**Small molecules in undifferentiated human pluripotent stem cells (negative-mode LC-MS)**

Undifferentiated human pluripotent stem cells were grown in E8, a defined, feeder-free medium, and extracted whole for untargeted metabolite profiling. Cells from an embryonic stem cell line and from an induced pluripotent stem cell line are combined on this page. Metabolites were detected by reversed-phase liquid chromatography with negative-mode electrospray.

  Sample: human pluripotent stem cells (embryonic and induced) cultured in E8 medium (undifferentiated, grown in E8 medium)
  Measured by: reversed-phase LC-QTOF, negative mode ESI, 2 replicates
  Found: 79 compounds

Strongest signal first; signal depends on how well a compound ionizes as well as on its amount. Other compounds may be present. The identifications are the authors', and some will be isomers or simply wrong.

Pantothenic acid; Phenylalanine; Malic acid; Tryptophan; Isoleucine; Tyrosine; N-Acetylaspartic acid; 3-Methyl-2-oxopentanoic acid; NAD+; Glutathione disulfide; Pyroglutamic acid; 4-Methyl-2-oxopentanoic acid; UDP-N-acetylglucosamine; UDP-glucose; Succinic acid; Glutamic acid; Citric acid; Palmitic acid; Stearic acid; Methionine; N-Acetylglutamic acid; Oleic acid; Pyridoxine; 5-Hydroxyindoleacetic acid; FAD; N-Acetylneuraminic acid; Fumaric acid.
UDP-N-acetylgalactosamine; 5-Aminopentanoic acid; Glucose 6-phosphate; Aspartic acid; 3-Phosphoglyceric acid; Myristic acid; Inosine; Palmitoleic acid; Adenosine 5'-phosphosulfate; Histidine; 5-Hydroxytryptophan; N-Methylglutamic acid; N-Acetylalanine; Arginine; Cystathionine; Lysine; GDP-glucose; Heptadecanoic acid; IMP; Dephospho-CoA; Valine; Pyridoxal phosphate; Mevalonic acid; UMP; Arachidonic acid; Gluconic acid; 3-(4-Hydroxyphenyl)lactic acid.
Glutaric acid; TMP; Adipic acid; Serine; LPE 18:0; Glucuronic acid; Benzoic acid; FA 20:1; Retinoic acid; Lauric acid; Docosahexaenoic acid; GMP; N-Acetylleucine; Uridine; Ornithine; Citramalic acid; Phytanic acid; bis-gamma-Glutamylcystine; S-Adenosylhomocysteine; Lanthionine; Arachidic acid; Kynurenine; 4-Pyridoxic acid; Erucic acid; Geranylgeranyl diphosphate.

Pantothenic acid and amino acids such as phenylalanine, tryptophan, isoleucine and tyrosine lead the list; all are supplied by the culture medium. The branched-chain keto acids 3-methyl-2-oxopentanoic and 4-methyl-2-oxopentanoic acid, transamination products of isoleucine and leucine, rank high. Signal strength in electrospray depends heavily on how readily each compound ionizes, so the order is not a direct measure of amount.